Arabidopsis thaliana At1g04800 (At1g04800) [AT1G04800]

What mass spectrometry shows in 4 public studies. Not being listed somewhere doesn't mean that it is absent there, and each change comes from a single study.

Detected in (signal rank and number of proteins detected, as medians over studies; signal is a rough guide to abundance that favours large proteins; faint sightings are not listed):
- whole plant [no. 3400 of 8500 (2 studies, 2600 to 4200)]
- seedling [no. 3200 of 6800 (1 study)]

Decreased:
- cold acclimation vs non-acclimated, in apoplastic cell wall-associated proteins extracted with CaCl2 from rosettes of Arabidopsis thaliana accession Col-0: 2.2× (n=4)
- nitrogen starvation vs control with nitrogen, in Arabidopsis thaliana Col-0 plants: 5.7× (n=4)
- carbon starvation vs control with carbon, in atg5 knockout, in Arabidopsis thaliana plants: quantified only in atg5 control (n=4)
- nitrogen starvation vs control with nitrogen, in atg8 nine-gene mutant, in Arabidopsis thaliana plants: 11× (n=4)